Rattus norvegicus Hacd2 (Very-long-chain (3R)-3-hydroxyacyl-CoA dehydratase)

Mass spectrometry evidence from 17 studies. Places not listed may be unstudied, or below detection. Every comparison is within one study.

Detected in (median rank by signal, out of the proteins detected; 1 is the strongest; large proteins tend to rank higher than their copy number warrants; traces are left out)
prostate — #670 of 3900 (1 study)
R28 cells — #1100 of 4200 (1 study)
bone marrow mesenchymal stromal cells — #1700 of 7300 (1 study)
heart — #2400 of 5500 (2 studies, 2000 to 2700)
INS-1 cells — #2700 of 5000 (1 study)
cultured neuronal cells — #3200 of 6300 (1 study)
primitive heart tube — #3400 of 7100 (1 study)
heart primordium — #3500 of 7200 (1 study)
trigeminal ganglion — #3000 of 4800 (1 study)
INS-1E cells — #4500 of 10000 (1 study)
spermatids — #2900 of 4200 (1 study)
atrial cardiomyocytes — #3000 of 4400 (1 study)
spermatocytes — #3000 of 4300 (1 study)
right atrium — #3900 of 5700 (1 study)
hippocampus — #5700 of 8900 (2 studies, 5200 to 6300)

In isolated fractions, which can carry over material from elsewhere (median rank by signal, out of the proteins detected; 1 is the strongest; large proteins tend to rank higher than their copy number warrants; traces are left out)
liver, microsomes — #1600 of 5400 (1 study)
INS-1E cells, membranes — #2200 of 9300 (1 study)

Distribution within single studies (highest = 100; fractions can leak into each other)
fractions of INS-1E cells: membranes 100, whole 34, nucleus 32

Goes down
3 days of differentiation vs undifferentiated myoblasts, in membrane-enriched fraction of rat L6 myoblast cell line differentiated into myotubes: 1.9x (n=3)
7-day myotubes vs undifferentiated myoblasts, in membrane-enriched fraction of rat L6 myoblast cell line differentiated into myotubes: 2.9x (n=3)

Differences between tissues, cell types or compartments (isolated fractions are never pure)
membrane fraction vs total lysate, in Rattus norvegicus INS-1E cells: 2.4x higher (n=3)